# Homo sapiens ANGPTL6 – Angiopoietin-related protein 6 [Q8NI99]

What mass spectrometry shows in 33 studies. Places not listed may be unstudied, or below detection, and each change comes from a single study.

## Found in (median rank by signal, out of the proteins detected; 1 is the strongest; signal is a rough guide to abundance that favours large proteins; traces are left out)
• blood plasma	#510 of 1000 (3 studies, 350 to 670)
• amniotic fluid	#860 of 1700 (2 studies, 700 to 1000)
• glomeruli	#1400 of 4000 (2 studies, 1000 to 1800)
• glomerulus	#1100 of 1900 (3 studies, 680 to 1600)
• liver	#2000 of 5600 (7 studies, 1600 to 4200)
• spleen	#1800 of 3200 (1 study)
• iPSC-derived cardioids	#3200 of 4600 (1 study)
• metastatic pancreatic ductal adenocarcinoma tumor	#4100 of 7000 (1 study)
• UT-7 cells	#4000 of 5900 (1 study)

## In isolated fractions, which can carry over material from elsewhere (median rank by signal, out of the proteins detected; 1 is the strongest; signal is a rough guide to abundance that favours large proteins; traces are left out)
• blood plasma, extracellular vesicles	#200 of 1200 (4 studies, 120 to 640)
• blood plasma, depleted of abundant proteins	#370 of 3000 (3 studies, 330 to 390)

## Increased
• reconditioning with whole blood vs decellularized, in tissue-engineered human veins: 3.3x (n=15)

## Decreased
• adrenocortical tumour vs normal adrenal tissue, in adrenal gland tissue from children: 1.7x (n=32)
• third trimester vs first trimester, unassisted conception, in blood plasma of women with a live birth after infertility: 2.6x (n=4)
• hepatocellular carcinoma tumor vs adjacent non-tumorous liver, in immune cell-depleted cell pellets (tumor, hepatocyte and stromal cells) from liver tissue of patients with hepatocellular carcinoma: 2.9x (n=29)

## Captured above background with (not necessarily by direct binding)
• His-VAPA pull-down vs His-GFP alone, in His-tag pull-downs from cultured human cells: 2.2x (n=4)
• guanidine-extracted ECM-enriched fraction vs tissue lysis buffer soluble fraction, in engineered vascular tissues (fibrin-based 3D hydrogels) from primary human aortic smooth muscle cells, deglycosylated: 9x (n=7)